4-hydroxy-3-methylbut-2-en-1-yl diphosphate synthase (flavodoxin) (ispG), Pseudomonas aeruginosa

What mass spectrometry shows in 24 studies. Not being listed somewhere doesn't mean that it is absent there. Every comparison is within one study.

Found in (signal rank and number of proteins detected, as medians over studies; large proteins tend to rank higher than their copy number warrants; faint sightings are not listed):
• cultured cells (Pseudomonas aeruginosa with Pseudomonas phage WCHPA-P1) [#420 of 3400 (1 study)]
• cultured cells (Pseudomonas aeruginosa with Pseudomonas phage phiKZ) [#420 of 3000 (2 studies, 370 to 480)]
• cultured cells [#460 of 2700 (19 studies, middle half 360 to 690)]
• pellicle biofilm [#490 of 1800 (1 study)]
• intracellular in epithelial cells (Pseudomonas aeruginosa with Homo sapiens) [#1200 of 4200 (1 study)]

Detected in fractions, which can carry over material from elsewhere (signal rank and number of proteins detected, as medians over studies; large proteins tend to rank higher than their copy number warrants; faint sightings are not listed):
• cultured cells, soluble fraction [#460 of 2200 (1 study)]
• cultured cells, membranes [#830 of 3600 (1 study)]

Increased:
• Pseudomonas aeruginosa UCBPP-PA14 cells in MOPS minimal medium; nutrient-replete growth vs 48 h nitrogen starvation: 2.3-fold (n=4)

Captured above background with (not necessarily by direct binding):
• probe-labelled, biotin-enriched proteins from Pseudomonas aeruginosa PAO1 cells; heme probe IW39 vs DMSO, cells grown in minimal medium: 2.4-fold (n=4)